**Atlastin-1 (Atl1), Rattus norvegicus**

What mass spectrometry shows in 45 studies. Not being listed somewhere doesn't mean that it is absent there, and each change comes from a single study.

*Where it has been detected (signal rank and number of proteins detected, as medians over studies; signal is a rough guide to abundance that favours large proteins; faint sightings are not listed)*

- lateral septum	#330 of 3800 (1 study)
- spermatids	#390 of 4200 (1 study)
- neocortex	#380 of 3300 (1 study)
- spermatocytes	#450 of 4300 (1 study)
- medial amygdala	#480 of 4500 (1 study)
- frontal cortex	#570 of 5800 (2 studies, 410 to 720)
- hippocampus	#510 of 4200 (10 studies, middle half 450 to 680)
- medial prefrontal cortex	#580 of 4500 (1 study)
- brain	#520 of 3200 (9 studies, middle half 470 to 620)
- cultured neuronal cells	#920 of 6300 (1 study)
- neurointermediate lobe of pituitary	#1100 of 7400 (2 studies, 890 to 1300)
- spinal cord	#970 of 5500 (4 studies, 460 to 1400)
- nucleus accumbens	#1200 of 5900 (2 studies, 520 to 1800)
- cortical neurons	#990 of 3300 (2 studies, 850 to 1100)
- cerebral cortex	#1200 of 3900 (1 study)
- testis	#1200 of 3000 (4 studies, 700 to 2900)
- trigeminal ganglion	#1800 of 4800 (1 study)
- lung	#1700 of 3900 (2 studies, 860 to 2600)
- kidney	#1500 of 2900 (1 study)
- spleen	#1500 of 2600 (1 study)
- PC12 cells	#2000 of 3600 (1 study)
- cerebellar white matter	#2500 of 4900 (1 study)
- cerebellum molecular layer	#2600 of 5100 (1 study)
- Sertoli cells	#2500 of 4400 (1 study)

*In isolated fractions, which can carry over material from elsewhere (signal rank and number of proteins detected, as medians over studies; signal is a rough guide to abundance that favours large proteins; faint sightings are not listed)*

- cultured neurons, membranes	#170 of 2300 (1 study)
- brain, synaptic vesicles	#220 of 3200 (1 study)
- prefrontal cortex, synaptosomes	#170 of 1800 (1 study)
- frontal cortex, synaptosomes	#350 of 6700 (1 study)
- hippocampus, synaptosomes	#300 of 2100 (1 study)
- hippocampus, synaptoneurosomes	#470 of 3800 (1 study)
- striatum, membranes	#510 of 2400 (1 study)

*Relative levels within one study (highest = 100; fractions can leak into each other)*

- brain 100, liver 66, lung 43, testis 40, down to heart 6

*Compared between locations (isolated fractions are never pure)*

- brain vs liver — Rattus norvegicus — quantified only in brain (n=3)
- kidney vs lung — Rattus norvegicus — 2.5x lower (n=8, technical repeats)
- lung vs kidney — Rattus norvegicus — 2.1x higher (n=4)
- testis vs kidney — Rattus norvegicus — 2.2x higher (n=4)